== Mus musculus Probable UDP-sugar transporter protein SLC35A4 (Slc35a4) ==

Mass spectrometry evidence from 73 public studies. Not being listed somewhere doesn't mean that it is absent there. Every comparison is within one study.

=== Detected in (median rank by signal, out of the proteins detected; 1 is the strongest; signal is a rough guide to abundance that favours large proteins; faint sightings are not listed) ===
full-grown oocytes [no. 620 of 4200 (1 study)]
hepatoma cells [no. 1000 of 8600 (1 study)]
cardiomyocytes [no. 880 of 5500 (1 study)]
splenic red pulp macrophages [no. 950 of 6400 (1 study)]
Hoxb8-derived macrophages [no. 850 of 5100 (2 studies, 470 to 1200)]
peritoneal macrophages [no. 1000 of 6800 (1 study)]
mini-oocytes [no. 1000 of 6000 (1 study)]
morula [no. 740 of 3300 (1 study)]
pancreatic epithelial cells [no. 980 of 5400 (1 study)]
astrocytes [no. 1400 of 6200 (1 study)]
KPK cells [no. 1200 of 3700 (1 study)]
pancreatic ductal adenocarcinoma xenograft (Homo sapiens with Mus musculus) [no. 1100 of 2800 (1 study)]
skeletal muscle fibers [no. 1000 of 1800 (1 study)]
pancreatic cancer cells [no. 2200 of 7100 (1 study)]
heart infarct border zone [no. 1400 of 2900 (1 study)]
soleus muscle [no. 1700 of 3900 (2 studies, 1500 to 1900)]
heart [no. 1800 of 4400 (7 studies, 980 to 2400)]
CD4+ T cells [no. 2400 of 7200 (4 studies, 740 to 4800)]
bone marrow neutrophils [no. 1700 of 3400 (1 study)]
Th2 cells [no. 2400 of 7100 (1 study)]
KP-1 cells [no. 1700 of 3600 (1 study)]
skin fibroblasts [no. 2200 of 5400 (1 study)]
preCFU-E bone marrow progenitors [no. 2000 of 4400 (1 study)]
embryonic cerebral cortex [no. 2500 of 6200 (2 studies, 1900 to 3000)]
rectus femoris muscle [no. 1600 of 2700 (1 study)]
gastruloids [no. 2100 of 4400 (1 study)]
LM3 cells [no. 2400 of 5800 (1 study)]
Hoxb8-derived neutrophils [no. 2100 of 3900 (1 study)]
intestinal crypts [no. 2200 of 4100 (1 study)]
intestine [no. 3100 of 8000 (1 study)]
pluripotent stem cells [no. 2900 of 7000 (1 study)]
bone marrow inflammatory monocytes [no. 2800 of 6700 (1 study)]
Hoxb8 progenitor cells [no. 2400 of 4800 (1 study)]
colon [no. 3100 of 7500 (1 study)]
aorta [no. 2500 of 4800 (1 study)]
bEnd.3 cells [no. 2700 of 5600 (1 study)]
striatum [no. 3300 of 7800 (1 study)]
lung neutrophils [no. 2300 of 3800 (1 study)]
preMegE bone marrow progenitors [no. 2500 of 4200 (1 study)]
liver sinusoidal endothelial cells [no. 3100 of 6500 (1 study)]
somites [no. 3300 of 7500 (1 study)]
skeletal muscle [no. 2500 of 4200 (2 studies, 2300 to 2700)]
anterior presomitic mesoderm [no. 3500 of 7500 (1 study)]
N9 microglia [no. 3200 of 6300 (1 study)]
blood progenitor cells [no. 3700 of 8300 (1 study)]
NIH-3T3 cells [no. 3400 of 6800 (1 study)]
gonadal white adipocytes [no. 3600 of 7600 (1 study)]
cortex [no. 3400 of 6700 (1 study)]
cortical neurons [no. 3200 of 6000 (1 study)]
posterior presomitic mesoderm [no. 3600 of 7400 (1 study)]
embryonic stem cells [no. 2900 of 4800 (5 studies, 230 to 3500)]
IMG microglial cells [no. 3700 of 7700 (2 studies, 3000 to 4500)]
AML12 cells [no. 2700 of 4100 (1 study)]
mIMCD-3 cells [no. 3100 of 4700 (1 study)]
Th17 cells [no. 3600 of 6000 (1 study)]
stomach [no. 4100 of 7700 (1 study)]
B cells [no. 4200 of 7500 (1 study)]
preosteoclasts [no. 3600 of 5600 (1 study)]
T cells [no. 4100 of 6100 (1 study)]
distal colon [no. 4000 of 6000 (1 study)]
embryo [no. 4000 of 5700 (1 study)]
NSC-34 cells [no. 4200 of 6300 (1 study)]
brain [no. 4400 of 6700 (3 studies, 2300 to 5500)]
hippocampus [no. 5100 of 7700 (3 studies, 2800 to 5700)]
ML-1 cells [no. 5000 of 7100 (1 study)]

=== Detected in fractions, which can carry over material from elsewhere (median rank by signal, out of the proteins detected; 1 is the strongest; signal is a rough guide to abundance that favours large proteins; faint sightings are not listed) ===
hepatic stellate cells, membranes [no. 910 of 3900 (1 study)]

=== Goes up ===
mTOR inhibitor (5 days) vs normal E4.5, in single pre-implantation mouse embryos: 3.1-fold (n=4)
CD3/CD28 stimulation for 48 h vs not stimulated, Foxk1 knockout, in CD8+ T cells from wild-type mice: 1.6-fold (n=4)
postnatal day 15 vs day 10, in oocytes isolated from mouse ovaries: 2.2-fold (n=6)

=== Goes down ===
TLR9 ligand added vs none, in wild-type B cells stimulated with anti-IgM and anti-CD40, in splenic CD23+ B cells from mice, purified and stimulated in vitro: 1.3-fold (n=4)
TLR9 ligand added vs none, in Rock1 knockout B cells stimulated with anti-IgM and anti-CD40, in splenic CD23+ B cells from mice, purified and stimulated in vitro: 1.5-fold (n=4)
4F mini-oocytes (day 21) vs in vivo fully grown oocytes, in oocyte-like cells (mini-oocytes) induced in culture from mouse embryonic stem cells vs fully grown oocytes collected from ovaries of mice: 2-fold (n=3)
8F mini-oocytes (day 21) vs in vivo fully grown oocytes, in oocyte-like cells (mini-oocytes) induced in culture from mouse embryonic stem cells vs fully grown oocytes collected from ovaries of mice: 2.5-fold (n=3)